# Arabidopsis thaliana At2g28360 (SIT4 phosphatase-associated family protein)

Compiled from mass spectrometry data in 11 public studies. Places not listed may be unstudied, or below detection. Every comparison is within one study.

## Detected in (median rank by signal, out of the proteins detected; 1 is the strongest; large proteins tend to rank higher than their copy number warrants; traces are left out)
embryo [no. 730 of 1900 (1 study)]
seedling [no. 3000 of 5400 (4 studies, 2300 to 3900)]
whole plant [no. 4800 of 8500 (2 studies, 3700 to 5800)]
root [no. 4600 of 7600 (3 studies, 1300 to 5000)]

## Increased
seeds of Arabidopsis thaliana accession Col-0; imbibed (48 h) vs after-ripened seeds, monosomal fraction: 5x (n=3)
Arabidopsis thaliana Col-0 plants; nitrogen starvation vs control with nitrogen: 1.7x (n=4)
Arabidopsis thaliana plants; nitrogen starvation vs control with nitrogen, in atg5 knockout: 1.6x (n=4)
Arabidopsis thaliana plants; nitrogen starvation vs control with nitrogen, in atg7 knockout: 1.7x (n=4)
Arabidopsis thaliana plants; nitrogen starvation vs control with nitrogen, in atg8 nine-gene mutant: 2.1x (n=4)

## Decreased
Arabidopsis thaliana plants; carbon starvation vs control with carbon, in atg8 nine-gene mutant: 1.8x (n=4)